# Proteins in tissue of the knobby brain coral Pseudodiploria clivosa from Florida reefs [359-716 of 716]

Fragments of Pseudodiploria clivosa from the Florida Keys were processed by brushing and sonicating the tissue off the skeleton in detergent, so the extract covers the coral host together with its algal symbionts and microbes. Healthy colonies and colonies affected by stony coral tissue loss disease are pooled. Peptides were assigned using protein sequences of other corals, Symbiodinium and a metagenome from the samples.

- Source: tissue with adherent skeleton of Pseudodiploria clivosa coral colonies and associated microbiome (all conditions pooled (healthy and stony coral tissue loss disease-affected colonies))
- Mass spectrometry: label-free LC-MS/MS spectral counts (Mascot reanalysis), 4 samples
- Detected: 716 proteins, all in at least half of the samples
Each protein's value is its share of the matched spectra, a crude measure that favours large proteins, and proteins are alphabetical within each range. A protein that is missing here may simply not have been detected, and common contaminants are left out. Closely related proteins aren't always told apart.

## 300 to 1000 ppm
Gene or accession,Name,Matched species
A0A2B4R4C2,Dipeptidyl peptidase 3,Stylophora pistillata
A0A2B4RBG7,Malectin,Stylophora pistillata
A0A2B4RD92,Translocator protein,Stylophora pistillata
A0A2B4REB9,Disheveled-associated activator of morphogenesis 1,Stylophora pistillata
A0A2B4REL4,"NADH dehydrogenase [ubiquinone] flavoprotein 1, mitochondrial",Stylophora pistillata
A0A2B4RFK1,Acetyltransferase component of pyruvate dehydrogenase complex,Stylophora pistillata
A0A2B4RNK0,Rab GDP dissociation inhibitor,Stylophora pistillata
A0A2B4RPN1,Peptidyl-prolyl cis-trans isomerase,Stylophora pistillata
A0A2B4RQA6,U6 snRNA-associated Sm-like protein LSm2,Stylophora pistillata
A0A2B4RQB8,ADP-ribosylation factor,Stylophora pistillata
A0A2B4RR49,aldehyde dehydrogenase (NAD(+)),Stylophora pistillata
A0A2B4RR92,Isocitrate dehydrogenase,Stylophora pistillata
A0A2B4RRY8,Carnitine O-acetyltransferase,Stylophora pistillata
A0A2B4RSM6,Ubiquitin-like modifier-activating enzyme 5,Stylophora pistillata
A0A2B4RTP5,Mothers against decapentaplegic homolog,Stylophora pistillata
A0A2B4RUV7,Glycine--tRNA ligase,Stylophora pistillata
A0A2B4RXC7,Kinesin heavy chain,Stylophora pistillata
A0A2B4RZ68,Ras-like protein rasC,Stylophora pistillata
A0A2B4S0L7,Brefeldin A-inhibited guanine nucleotide-exchange protein 1,Stylophora pistillata
A0A2B4S0M6,Importin subunit alpha,Stylophora pistillata
A0A2B4S0P7,Acidic leucine-rich nuclear phosphoprotein 32 family member A,Stylophora pistillata
A0A2B4S1V7,coproporphyrinogen oxidase,Stylophora pistillata
A0A2B4S254,Isocitrate dehydrogenase,Stylophora pistillata
A0A2B4S442,V-type proton ATPase subunit F,Stylophora pistillata
A0A2B4S547,cystathionine gamma-lyase,Stylophora pistillata
A0A2B4S5T9,MAGUK p55 subfamily member 6,Stylophora pistillata
A0A2B4S655,26S proteasome regulatory subunit 6B,Stylophora pistillata
A0A2B4S690,Uncharacterized protein,Stylophora pistillata
A0A2B4S6Q6,WASH complex subunit strumpellin,Stylophora pistillata
A0A2B4S747,L-galactose dehydrogenase,Stylophora pistillata
A0A2B4S7H9,Serine/arginine-rich splicing factor 10,Stylophora pistillata
A0A2B4SBN8,40S ribosomal protein S19,Stylophora pistillata
A0A2B4SC81,FACT complex subunit SSRP1,Stylophora pistillata
A0A2B4SCP6,RNA helicase,Stylophora pistillata
A0A2B4SFC6,Transforming protein RhoA,Stylophora pistillata
A0A2B4SG92,40S ribosomal protein S5,Stylophora pistillata
A0A2B4SGP9,Proteasome subunit alpha type,Stylophora pistillata
A0A2B4SH07,Dihydropteridine reductase,Stylophora pistillata
A0A2B4SH89,histone deacetylase,Stylophora pistillata
A0A2B4SJU0,Large ribosomal subunit protein eL24,Stylophora pistillata
A0A2B4SKZ8,Neuronal-specific septin-3,Stylophora pistillata
A0A2B4SNA6,WD40 repeat-containing protein SMU1,Stylophora pistillata
A0A2B4SQB0,Golgi reassembly-stacking protein 2,Stylophora pistillata
A0A2B4SQH8,Acetyl-coenzyme A synthetase,Stylophora pistillata
A0A2B4SQN8,GrpE protein homolog,Stylophora pistillata
A0A2B4SR10,Ras-related protein Rab-21,Stylophora pistillata
A0A2B4SRA2,Growth factor receptor-bound protein 2,Stylophora pistillata
A0A2B4SS65,Transcriptional activator protein Pur-alpha,Stylophora pistillata
A0A2B4SSD9,Annexin,Stylophora pistillata
A0A2B4SSW8,Vesicle-associated membrane protein 7,Stylophora pistillata
A0A2B4SUD1,calcium/calmodulin-dependent protein kinase,Stylophora pistillata
A0A2B4SUJ3,SWI/SNF-related matrix-associated actin-dependent regulator of chromatin subfamily A member 5,Stylophora pistillata
A0A2B4SW83,Splicing factor 3B subunit 3,Stylophora pistillata
A0A2B4SX12,Uncharacterized protein,Stylophora pistillata
A0A2B4SX87,Protein scribble-like,Stylophora pistillata
A0A2B4SY69,Calcium-binding protein 39,Stylophora pistillata
A0A2B4T1A4,THAP-type domain-containing protein,Stylophora pistillata
A0A7M7N1S2,Ras-related protein Rab,Strongylocentrotus purpuratus
A0A9W9YEM4,Peptidyl-prolyl cis-trans isomerase,Desmophyllum pertusum
A0A9W9YEM8,Surfeit locus protein 4,Desmophyllum pertusum
A0A9W9YVF0,Marginal zone B and B1-cell-specific protein,Desmophyllum pertusum
A0A9W9YW24,S-phase kinase-associated protein 1,Desmophyllum pertusum
A0A9W9ZZN9,Transmembrane emp24 domain-containing protein 10,Desmophyllum pertusum
A0A9X0A5C7,Vesicle-associated membrane protein 3,Desmophyllum pertusum
A0A9X0CL20,V-type proton ATPase subunit H,Desmophyllum pertusum
A0A9X0CLC9,Serine/threonine-protein phosphatase,Desmophyllum pertusum
A0A9X0CNG2,Coiled-coil domain-containing protein 93,Desmophyllum pertusum
A0AAD9PYE4,3-hydroxypropionyl-coenzyme A dehydratase,Acropora cervicornis
A0AAD9QDL6,CUB and peptidase domain-containing protein 1,Acropora cervicornis
A0AAD9QMA3,arginine--tRNA ligase,Acropora cervicornis
A0AAD9QP72,Small nuclear ribonucleoprotein Sm D1,Acropora cervicornis
A0AAD9QTM9,Cytochrome c,Acropora cervicornis
A0AAD9QXU7,Small ribosomal subunit protein eS28,Acropora cervicornis
A0AAD9UYI7,NAD-dependent epimerase/dehydratase domain-containing protein,Acropora cervicornis
A0AAD9UYP2,Charged multivesicular body protein 4b,Acropora cervicornis
A0AAD9UZ17,F-actin-capping protein subunit alpha,Acropora cervicornis
A0AAD9V527,glycerol-3-phosphate dehydrogenase,Acropora cervicornis
A0AAD9VEY0,Anoctamin,Acropora cervicornis
A0AAD9VFB7,COP9 signalosome complex subunit 1,Acropora cervicornis
A0AAU9VR91,AP-3 complex subunit beta,Pocillopora meandrina
A0AAU9WIW7,Small ribosomal subunit protein uS12,Pocillopora meandrina
A0AAU9WMZ7,Amino acid transporter,Pocillopora meandrina
A0AAU9WTE3,Ran GTPase-activating protein 1,Pocillopora meandrina
A0AAU9X5E0,40S ribosomal protein S15a,Pocillopora meandrina
A0AAU9XF83,26S proteasome non-ATPase regulatory subunit 8,Pocillopora meandrina
A0AAU9XI28,EF-hand domain-containing family member C2,Pocillopora meandrina
A0AAU9XKM3,Dynein light chain 2,Pocillopora meandrina
A0AAU9XQ59,Eukaryotic translation initiation factor 3 subunit A,Pocillopora meandrina
A0AAU9XWC7,Small nuclear ribonucleoprotein Sm D2,Pocillopora meandrina
A0ABN8LKK6,trans-L-3-hydroxyproline dehydratase,Porites evermanni
A0ABN8LRH1,Uncharacterized protein,Porites evermanni
A0ABN8LXW7,26S proteasome non-ATPase regulatory subunit 1,Porites evermanni
A0ABN8MD96,EF-hand domain-containing protein,Porites evermanni
A0ABN8MKQ6,26S proteasome non-ATPase regulatory subunit 6,Porites evermanni
A0ABN8MSC5,Signal peptidase complex catalytic subunit SEC11,Porites lobata
A0ABN8MZT4,Phosphomannomutase,Porites lobata
A0ABN8NKN2,ZZ-type domain-containing protein,Porites lobata
A0ABN8NVG9,EF-hand domain-containing protein,Porites lobata
A0ABN8PF01,Ras-related protein Rab-18-B,Porites lobata
A0ABN8R9T0,Amidase domain-containing protein,Porites lobata
ACX2,Acyl-coenzyme A oxidase,Stylophora pistillata
Akr1a1,Alcohol dehydrogenase,Stylophora pistillata
Api5,Apoptosis inhibitor 5,Stylophora pistillata
Arl1,ADP-ribosylation factor-like protein 1,Stylophora pistillata
AWC38_SpisGene1472,V-SNARE coiled-coil homology domain-containing protein,Stylophora pistillata
AWC38_SpisGene3182,Eukaryotic translation initiation factor 3 subunit M,Stylophora pistillata
AWC38_SpisGene6436,Alpha-glucosidase 2,Stylophora pistillata
C7M84_002269,Glyceraldehyde-3-phosphate dehydrogenase,Penaeus vannamei
cat2,4-hydroxybutyrate coenzyme A transferase,Stylophora pistillata
CCBL2,Kynurenine--oxoglutarate transaminase 3,Stylophora pistillata
CDC42_2,Rho GTPase,Desmophyllum pertusum
DNM1,Dynamin,Stylophora pistillata
DPM1,Dolichol-phosphate mannosyltransferase subunit 1,Stylophora pistillata
EEF2,Elongation factor 2,Stylophora pistillata
eff,Ubiquitin-conjugating enzyme E2-17 kDa,Drosophila melanogaster
Erlin1,Erlin-1,Stylophora pistillata
esyt3,Extended synaptotagmin-3,Stylophora pistillata
FMOGS-OX3,Flavin-containing monooxygenase,Stylophora pistillata
GGA1,ADP-ribosylation factor-binding protein GGA1,Stylophora pistillata
GLG1,Golgi apparatus protein 1,Stylophora pistillata
GNA12,Guanine nucleotide-binding protein subunit alpha-12,Desmophyllum pertusum
Grpel1,"GrpE protein homolog 1, mitochondrial",Mus musculus
Hsf1,Heat shock factor protein 1,Stylophora pistillata
HSPA4L,Heat shock 70 kDa protein 4L,Desmophyllum pertusum
HSPA5,78 kDa glucose-regulated protein,Stylophora pistillata
Hyou1,Hypoxia up-regulated protein 1,Stylophora pistillata
IDH1,Isocitrate dehydrogenase,Desmophyllum pertusum
LRRC16A,Leucine-rich repeat-containing protein 16A,Desmophyllum pertusum
magt1,Magnesium transporter protein 1,Stylophora pistillata
NARS,asparagine--tRNA ligase,Stylophora pistillata
Ndufs7,"NADH dehydrogenase [ubiquinone] iron-sulfur protein 7, mitochondrial",Mus musculus
NEMVEDRAFT_v1g237378,Dynein light chain roadblock,Nematostella vectensis
NPEPL1,Aminopeptidase npepl1,Desmophyllum pertusum
Nup210,Nuclear pore membrane glycoprotein 210,Stylophora pistillata
OLA1,Obg-like ATPase 1,Stylophora pistillata
OS493_000178,"Homogentisate 1,2-dioxygenase",Desmophyllum pertusum
OS493_004787,Uncharacterized protein,Desmophyllum pertusum
OS493_009272,Tubulin alpha chain,Desmophyllum pertusum
OS493_009853,Sorbitol dehydrogenase,Desmophyllum pertusum
OS493_013992,"6-phosphogluconate dehydrogenase, decarboxylating",Desmophyllum pertusum
OS493_015981,isocitrate lyase,Desmophyllum pertusum
OS493_020146,Uncharacterized protein,Desmophyllum pertusum
OS493_034126,glutamine synthetase,Desmophyllum pertusum
P5673_000351,Syntenin-1,Acropora cervicornis
P5673_002258,Small ribosomal subunit protein RACK1,Acropora cervicornis
P5673_002406,Aminopeptidase W07G4.4,Acropora cervicornis
P5673_002537,Protein DD3-3,Acropora cervicornis
P5673_002964,Myosin heavy chain,Acropora cervicornis
P5673_007689,Coatomer subunit epsilon,Acropora cervicornis
P5673_013412,Ras GTPase-activating protein-binding protein 1,Acropora cervicornis
P5673_015500,Villin-1,Acropora cervicornis
P5673_028037,RuvB-like helicase,Acropora cervicornis
Pcyt2,ethanolamine-phosphate cytidylyltransferase,Stylophora pistillata
PEVE_00009738,Arf-GAP domain-containing protein,Porites evermanni
PEVE_00010882,Gamma-amino-N-butyrate transaminase,Porites evermanni
PEVE_00011889,Tyrosine--tRNA ligase,Porites evermanni
PEVE_00018389,Large ribosomal subunit protein uL11,Porites evermanni
PEVE_00024667,C2 domain-containing protein,Porites evermanni
PEVE_00025352,Protein kinase C,Porites evermanni
PEVE_00027251,Small ribosomal subunit protein uS17,Porites evermanni
PEVE_00028569,MOB kinase activator-like 1,Porites evermanni
PEVE_00030013,Hydroxysteroid dehydrogenase-like protein 2,Porites evermanni
PEVE_00031656,Sodium/potassium-transporting ATPase subunit alpha,Porites evermanni
PEVE_00037076,Aromatic amino acid beta-eliminating lyase/threonine aldolase domain-containing protein,Porites evermanni
PEVE_00037598,T-complex protein 1 subunit epsilon,Porites evermanni
PEVE_00037785,EF-hand domain-containing protein,Porites evermanni
PEVE_00042439,ATP synthase subunit gamma,Porites evermanni
PEVE_00044506,Protein kinase domain-containing protein,Porites evermanni
PEVE_00044548,Protein transport protein Sec61 subunit beta,Porites evermanni
PLOB_00022057,Peroxiredoxin-5,Porites lobata
PLOB_00023024,Spectrin alpha chain,Porites lobata
PLOB_00029522,Golgi resident protein GCP60,Porites lobata
PLOB_00031824,EF-hand domain-containing protein,Porites lobata
PLOB_00046541,Nucleoside diphosphate kinase,Porites lobata
PMEA_00001573,PCI domain-containing protein,Pocillopora meandrina
PMEA_00002567,4-hydroxyphenylpyruvate dioxygenase,Pocillopora meandrina
PMEA_00002657,Major vault protein,Pocillopora meandrina
PMEA_00003646,non-specific serine/threonine protein kinase,Pocillopora meandrina
PMEA_00004008,Aspartate carbamoyltransferase,Pocillopora meandrina
PMEA_00005099,Histidine kinase/HSP90-like ATPase domain-containing protein,Pocillopora meandrina
PMEA_00006131,Guanine nucleotide-binding protein G(I) subunit alpha,Pocillopora meandrina
PMEA_00007373,ADP-ribosylation factor 6,Pocillopora meandrina
PMEA_00007446,Caspase-3,Pocillopora meandrina
PMEA_00008290,G domain-containing protein,Pocillopora meandrina
PMEA_00009049,Unconventional myosin-VI,Pocillopora meandrina
PMEA_00009247,RRM domain-containing protein,Pocillopora meandrina
PMEA_00009514,Uncharacterized protein,Pocillopora meandrina
PMEA_00012057,"Medium-chain acyl-CoA ligase ACSF2, mitochondrial",Pocillopora meandrina
PMEA_00012909,Fas apoptotic inhibitory molecule 1,Pocillopora meandrina
PMEA_00013097,Haloacid dehalogenase-like hydrolase domain-containing protein 3,Pocillopora meandrina
PMEA_00013350,Exportin-1,Pocillopora meandrina
PMEA_00013695,Glycine cleavage system P protein,Pocillopora meandrina
PMEA_00014126,26S proteasome regulatory subunit 8,Pocillopora meandrina
PMEA_00018071,AAA+ ATPase domain-containing protein,Pocillopora meandrina
PMEA_00018234,alpha-L-fucosidase,Pocillopora meandrina
PMEA_00018578,Protein disulfide-isomerase,Pocillopora meandrina
PMEA_00018913,EF-hand domain-containing protein,Pocillopora meandrina
PMEA_00019768,Long-chain-fatty-acid--CoA ligase,Pocillopora meandrina
PMEA_00021582,Uncharacterized protein,Pocillopora meandrina
PMEA_00022829,Glutathione reductase,Pocillopora meandrina
PMEA_00023391,Leucine-rich repeat flightless-interacting protein 2,Pocillopora meandrina
PMEA_00023678,Acetyl-CoA carboxylase,Pocillopora meandrina
PMEA_00023751,CDGSH iron-sulfur domain-containing protein 2 homologue,Pocillopora meandrina
PMEA_00025320,Beta-ureidopropionase,Pocillopora meandrina
PMEA_00025377,Microtubule-associated protein RP/EB family member 1,Pocillopora meandrina
PMEA_00025588,Branched-chain-amino-acid aminotransferase,Pocillopora meandrina
PMEA_00026713,Gelsolin,Pocillopora meandrina
PMEA_00027403,60S ribosomal protein L13,Pocillopora meandrina
PMEA_00027608,"Methionine--tRNA ligase, cytoplasmic",Pocillopora meandrina
PMEA_00027741,Glycylpeptide N-tetradecanoyltransferase,Pocillopora meandrina
PMEA_00027792,C2 domain-containing protein,Pocillopora meandrina
PMEA_00028588,protein disulfide-isomerase,Pocillopora meandrina
PMEA_00028998,Xylulose kinase,Pocillopora meandrina
PMEA_00029041,Uncharacterized protein,Pocillopora meandrina
PMEA_00029122,vesicle-fusing ATPase,Pocillopora meandrina
PMEA_00029159,Septin,Pocillopora meandrina
PMEA_00030315,ILEI/PANDER domain-containing protein,Pocillopora meandrina
PMEA_00030394,Prolyl endopeptidase,Pocillopora meandrina
PMEA_00032250,Serine/threonine protein phosphatase 2A regulatory subunit,Pocillopora meandrina
PMEA_00033345,Dolichyl-diphosphooligosaccharide--protein glycosyltransferase subunit 1,Pocillopora meandrina
PMEA_00033680,non-specific serine/threonine protein kinase,Pocillopora meandrina
PMEA_00033726,Opine dehydrogenase domain-containing protein,Pocillopora meandrina
PMEA_00034756,GDP-L-fucose synthase,Pocillopora meandrina
PMEA_00034906,Protein transport protein Sec31A,Pocillopora meandrina
PMEA_00035347,Alpha-mannosidase,Pocillopora meandrina
PSAT1,phosphoserine transaminase,Stylophora pistillata
RPL3,60S ribosomal protein L3,Stylophora pistillata
RPN2,Dolichyl-diphosphooligosaccharide--protein glycosyltransferase subunit 2,Desmophyllum pertusum
Rps9,Small ribosomal subunit protein uS4,Stylophora pistillata
SH3GL1,Endophilin-A2,Stylophora pistillata
SHMT2_1,glycine hydroxymethyltransferase,Desmophyllum pertusum
Slc1a2,Amino acid transporter,Stylophora pistillata
slc44a4,Choline transporter-like protein,Stylophora pistillata
Slc8a1,Sodium/calcium exchanger 1,Stylophora pistillata
Snx30,Sorting nexin-30,Stylophora pistillata
Snx4,Sorting nexin-4,Stylophora pistillata
SORBS3,Vinexin,Stylophora pistillata
SUCLA2,Succinate--CoA ligase,Stylophora pistillata
SUMO1,Small ubiquitin-related modifier,Stylophora pistillata
TIM,Triosephosphate isomerase,Penaeus vannamei
TMED10,Transmembrane emp24 domain-containing protein 10,Stylophora pistillata
Vps45,Vacuolar protein sorting-associated protein 45,Stylophora pistillata

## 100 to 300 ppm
Gene or accession,Name,Organism
A0A2B4RFY6,G domain-containing protein,Stylophora pistillata
A0A2B4RHR9,Voltage-dependent anion-selective channel protein 2,Stylophora pistillata
A0A2B4RQU1,Glycosyl transferase family 1 domain-containing protein,Stylophora pistillata
A0A2B4RT25,Poly(U)-binding-splicing factor PUF60,Stylophora pistillata
A0A2B4RW40,Dipeptidase,Stylophora pistillata
A0A2B4RW91,Nascent polypeptide-associated complex subunit alpha,Stylophora pistillata
A0A2B4RY29,mannose-1-phosphate guanylyltransferase,Stylophora pistillata
A0A2B4S0V2,Nucleolar protein 56,Stylophora pistillata
A0A2B4S2R7,"Dihydrolipoyllysine-residue succinyltransferase component of 2-oxoglutarate dehydrogenase complex, mitochondrial",Stylophora pistillata
A0A2B4S3C1,histidine--tRNA ligase,Stylophora pistillata
A0A2B4S5S0,14-3-3 protein beta/alpha,Stylophora pistillata
A0A2B4S7Q9,Reticulocyte-binding protein 2-like a,Stylophora pistillata
A0A2B4SAR4,Ubiquitin fusion degradation protein 1-like,Stylophora pistillata
A0A2B4SB03,Protein usf,Stylophora pistillata
A0A2B4SBT3,Raftlin,Stylophora pistillata
A0A2B4SDB8,"NADH-ubiquinone oxidoreductase 75 kDa subunit, mitochondrial",Stylophora pistillata
A0A2B4SHZ4,Serine/threonine-protein phosphatase,Stylophora pistillata
A0A2B4SIZ0,Mitochondrial-processing peptidase subunit beta,Stylophora pistillata
A0A2B4SK24,Cell cycle control protein 50A,Stylophora pistillata
A0A2B4SLA9,Ornithine aminotransferase,Stylophora pistillata
A0A2B4SPY5,"2-amino-3-ketobutyrate coenzyme A ligase, mitochondrial",Stylophora pistillata
A0A2B4SSS5,Glycogen [starch] synthase,Stylophora pistillata
A0A2B4T139,Transducin-like enhancer protein 1,Stylophora pistillata
A0A2B4T1K0,Large ribosomal subunit protein uL13,Stylophora pistillata
A0A9W9YK40,EH domain-containing protein 4,Desmophyllum pertusum
A0A9W9ZI24,Ribosomal protein L15,Desmophyllum pertusum
A0A9X0D3C8,Tubulin-specific chaperone A,Desmophyllum pertusum
A0AAU9X4Q5,Ras-related C3 botulinum toxin substrate 1,Pocillopora meandrina
A0AAU9XQA6,"Oxaloacetate tautomerase FAHD1, mitochondrial",Pocillopora meandrina
A0AAU9XYK2,26S proteasome non-ATPase regulatory subunit 7,Pocillopora meandrina
A0ABN8LXN1,EF-hand domain-containing protein,Porites evermanni
A0ABN8MWT2,SAM domain-containing protein,Porites lobata
A0ABN8N327,Tubulin polymerization-promoting protein family member 2,Porites evermanni
A0ABN8NGQ6,K Homology domain-containing protein,Porites lobata
A0ABN8R2F3,Transketolase,Porites evermanni
A0ABN8S7I0,Band 7 domain-containing protein,Porites evermanni
Aldh6a1,methylmalonate-semialdehyde dehydrogenase (CoA acylating),Stylophora pistillata
AWC38_SpisGene17940,Methyltransferase domain-containing protein,Stylophora pistillata
CCT2,T-complex protein 1 subunit beta,Stylophora pistillata
Clic1,Chloride intracellular channel protein 1,Stylophora pistillata
Clta,Clathrin light chain,Stylophora pistillata
Cndp2,Cytosolic non-specific dipeptidase,Stylophora pistillata
DAP,Death-associated protein 1,Stylophora pistillata
DHRS1_1,Dehydrogenase reductase SDR member,Desmophyllum pertusum
DOCK1,Dedicator of cytokinesis protein 1,Stylophora pistillata
GAPDH,Glyceraldehyde-3-phosphate dehydrogenase,Gallus gallus
Grhpr,Glyoxylate reductase/hydroxypyruvate reductase,Stylophora pistillata
GSTM3,glutathione transferase,Stylophora pistillata
guaD,Guanine deaminase,Stylophora pistillata
HADH,"Hydroxyacyl-coenzyme A dehydrogenase, mitochondrial",Stylophora pistillata
LOC118426622,E2 ubiquitin-conjugating enzyme,Branchiostoma floridae
NDRG1,Protein NDRG1,Stylophora pistillata
OS493_013006,Alpha-actinin,Desmophyllum pertusum
OS493_017785,glutamate carboxypeptidase II,Desmophyllum pertusum
OS493_032010,Calnexin,Desmophyllum pertusum
OS493_035141,Peptidase A1 domain-containing protein,Desmophyllum pertusum
P5673_000511,Unconventional myosin IC,Acropora cervicornis
P5673_000755,Ran-specific GTPase-activating protein,Acropora cervicornis
P5673_003122,Sorting nexin-8,Acropora cervicornis
P5673_004397,Transgelin,Acropora cervicornis
P5673_007374,"Persulfide dioxygenase ETHE1, mitochondrial",Acropora cervicornis
P5673_008842,Far upstream element-binding protein 1,Acropora cervicornis
P5673_009755,Piwi-like protein 2,Acropora cervicornis
P5673_017814,Calretinin,Acropora cervicornis
P5673_017827,AP-1 complex subunit gamma,Acropora cervicornis
P5673_018368,Stomatin-like protein 2,Acropora cervicornis
P5673_020007,Rootletin,Acropora cervicornis
P5673_023029,Metalloendopeptidase,Acropora cervicornis
P5673_023120,Allene oxide synthase-lipoxygenase protein,Acropora cervicornis
P5673_024385,Protein phosphatase 1A,Acropora cervicornis
P5673_024600,Copine-3,Acropora cervicornis
P5673_026332,5'-nucleotidase,Acropora cervicornis
P5673_026346,Prohibitin,Acropora cervicornis
PA2G4,Proliferation-associated protein 2G4,Desmophyllum pertusum
park7,Protein DJ-1,Stylophora pistillata
PDHA1,Pyruvate dehydrogenase E1 component subunit alpha,Desmophyllum pertusum
PDIA4,Protein disulfide-isomerase,Desmophyllum pertusum
PDIL2-1,protein disulfide-isomerase,Stylophora pistillata
PEVE_00002415,RRM domain-containing protein,Porites evermanni
PEVE_00007167,Calreticulin,Porites evermanni
PEVE_00018799,Pyruvate dehydrogenase E1 component subunit beta,Porites evermanni
PEVE_00020339,proton-translocating NAD(P)(+) transhydrogenase,Porites evermanni
PEVE_00031472,40S ribosomal protein S12,Porites evermanni
PEVE_00031660,Sodium/potassium-transporting ATPase subunit alpha,Porites evermanni
PEVE_00033822,T-complex protein 1 subunit beta,Porites evermanni
PEVE_00037614,Glycine--tRNA ligase,Porites evermanni
PEVE_00041698,PH domain-containing protein,Porites evermanni
PEVE_00044114,Cathepsin L,Porites evermanni
PLOB_00002502,DJ-1/PfpI domain-containing protein,Porites lobata
PLOB_00006418,Plastin-3,Porites lobata
PLOB_00008978,"Dynein heavy chain, cytoplasmic",Porites lobata
PLOB_00019241,Calponin-homology (CH) domain-containing protein,Porites lobata
PMEA_00002043,Eukaryotic translation initiation factor 3 subunit L,Pocillopora meandrina
PMEA_00004955,Vesicle-fusing ATPase,Pocillopora meandrina
PMEA_00006385,glutamate carboxypeptidase II,Pocillopora meandrina
PMEA_00007338,V-type proton ATPase subunit C,Pocillopora meandrina
PMEA_00008110,Uncharacterized protein,Pocillopora meandrina
PMEA_00009888,Dynactin subunit 1,Pocillopora meandrina
PMEA_00010816,GH18 domain-containing protein,Pocillopora meandrina
PMEA_00012855,Uncharacterized protein,Pocillopora meandrina
PMEA_00020082,Cytosol aminopeptidase domain-containing protein,Pocillopora meandrina
PMEA_00022171,Sarcosine dehydrogenase,Pocillopora meandrina
PMEA_00022318,EF-hand domain-containing protein,Pocillopora meandrina
PMEA_00029120,V-type proton ATPase subunit,Pocillopora meandrina
PMEA_00033714,Protein transport protein Sec24C-like,Pocillopora meandrina
PMEA_00035357,GOLD domain-containing protein,Pocillopora meandrina
psbB,Photosystem II CP47 reaction center protein,Arabidopsis thaliana
psbD,Photosystem II D2 protein,Arabidopsis thaliana
RPIA,ribose-5-phosphate isomerase,Stylophora pistillata
Rpt2,26S protease regulatory subunit 4,Stylophora pistillata
SNX2_3,Sorting nexin-2,Desmophyllum pertusum
SQRDL,"Sulfide:quinone oxidoreductase, mitochondrial",Stylophora pistillata
SUCLG2,Succinate--CoA ligase,Stylophora pistillata
TPM2,Tropomyosin beta chain,Stylophora pistillata
TUBA1D,Tubulin alpha-1D chain,Stylophora pistillata
WARS,"Tryptophan--tRNA ligase, cytoplasmic",Stylophora pistillata